# ZMO0072 (NHL repeat-containing protein), Zymomonas mobilis

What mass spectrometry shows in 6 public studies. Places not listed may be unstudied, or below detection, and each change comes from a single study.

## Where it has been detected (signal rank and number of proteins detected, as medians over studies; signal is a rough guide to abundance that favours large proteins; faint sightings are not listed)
  cultured cells; rank 630 of 1500 (6 studies, 570 to 830)

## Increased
  cellobiose-adapted growth vs glucose growth, in cell pellets of Zymomonas mobilis ZM4 expressing Caulobacter crescentus glycosyl hydrolase GH3: 2x (n=3)
  aerobic vs anaerobic growth, rich medium, growth phase, in Zymomonas mobilis ZM4 cells grown in rich medium with glucose: 1.8x (n=3)
  aerobic vs anaerobic growth, rich medium, stationary phase, in Zymomonas mobilis ZM4 cells grown in rich medium with glucose: 2.3x (n=3)
  minimal vs rich medium, anaerobic, growth phase, in Zymomonas mobilis ZM4 cells grown in minimal medium with glucose vs Zymomonas mobilis ZM4 cells grown in rich medium with glucose: 1.9x (n=3)
  minimal vs rich medium, anaerobic, stationary phase, in Zymomonas mobilis ZM4 cells grown in minimal medium with glucose vs Zymomonas mobilis ZM4 cells grown in rich medium with glucose: 2.6x (n=3)

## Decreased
  100% hydrolysate vs minimal medium, in Zymomonas mobilis ZM4 cultures grown anaerobically: 1.6x (n=3)